## Arabidopsis thaliana AT-hook motif nuclear-localized protein 11 (AHL11) [Q8L7L5]

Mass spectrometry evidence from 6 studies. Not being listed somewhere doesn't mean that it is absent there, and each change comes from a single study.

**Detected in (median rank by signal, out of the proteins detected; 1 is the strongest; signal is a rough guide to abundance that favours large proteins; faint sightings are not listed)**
seed	no. 4800 of 7800 (1 study)
whole plant	no. 6400 of 10000 (1 study)

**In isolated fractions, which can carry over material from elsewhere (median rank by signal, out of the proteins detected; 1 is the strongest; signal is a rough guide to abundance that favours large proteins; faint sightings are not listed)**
inflorescence, nuclei-enriched extract	no. 910 of 3200 (1 study)

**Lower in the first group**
imbibed (48 h) vs after-ripened seeds, monosomal fraction, in seeds of Arabidopsis thaliana accession Col-0: quantified only in Col AR mono (n=3)
imbibed (48 h) vs freshly harvested seeds, polysomal fraction, in seeds of Arabidopsis thaliana accession Col-0: 3.5x (n=3)
imbibed (48 h) vs after-ripened seeds, monosomal fraction, in seeds of Arabidopsis thaliana accession Cvi-0: quantified only in Cvi AR mono (n=3)

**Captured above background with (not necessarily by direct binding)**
histone H2B-TurboID pull-down vs nuclear TurboID-YFP control, in biotin-labelled streptavidin pull-downs from transgenic Arabidopsis thaliana seedlings expressing nuclear TurboID-YFP: 4.2x (n=3)

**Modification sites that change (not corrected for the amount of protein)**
S129 phosphorylation (Q8L7L5): phosphite vs phosphate-starved, in Arabidopsis thaliana suspension cell cultures: 4.9x lower (n=3)